== GB210 (Nuclear pore complex protein GP210), Arabidopsis thaliana ==

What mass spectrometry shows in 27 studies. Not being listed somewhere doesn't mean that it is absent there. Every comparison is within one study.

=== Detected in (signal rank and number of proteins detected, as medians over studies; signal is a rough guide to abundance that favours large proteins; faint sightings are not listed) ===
* cultured cells	#1300 of 5100 (2 studies, 970 to 1600)
* cell suspension culture	#1400 of 4800 (1 study)
* embryo	#1000 of 1900 (1 study)
* mature pollen	#1800 of 3700 (1 study)
* seed	#2800 of 7800 (1 study)
* leaf	#2100 of 4300 (1 study)
* seedling	#2400 of 5000 (4 studies, 2000 to 3500)
* root	#2700 of 5700 (6 studies, 1100 to 3700)
* shoot	#3100 of 5300 (2 studies, 2300 to 3900)
* whole plant	#3800 of 7500 (2 studies, 2300 to 5400)

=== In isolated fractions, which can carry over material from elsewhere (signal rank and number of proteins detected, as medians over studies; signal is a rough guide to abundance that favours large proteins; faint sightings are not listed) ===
* leaf nuclei, nuclear extract	#37 of 1600 (1 study)
* inflorescence, nuclei-enriched extract	#100 of 3200 (1 study)
* root, plasma membrane	#610 of 4800 (1 study)
* chloroplasts	#820 of 3700 (1 study)

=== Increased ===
* 3-day-old Arabidopsis thaliana seedlings | bpg2 mutant with heterozygous uS10c deletion vs wild type | 6.6× (n=3)
* seedlings of Arabidopsis thaliana Col-0 | 150 mM NaCl for 2 days vs untreated, in Col-0 | 2.2× (n=3)
* Arabidopsis thaliana Col-0 plants | carbon starvation vs control with carbon | quantified only in carbon starvation (n=4)

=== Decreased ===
* seeds of Arabidopsis thaliana accession Cvi-0 vs seeds of Arabidopsis thaliana accession Col-0 | Cvi-0 vs Col-0, imbibed seeds, polysomal fraction | 2.2× (n=3)

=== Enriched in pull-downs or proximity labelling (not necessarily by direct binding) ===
* click-enriched newly synthesized proteins from Arabidopsis thaliana seedlings | AHA-labelled click enrichment vs no-AHA control | 2.4× (n=4)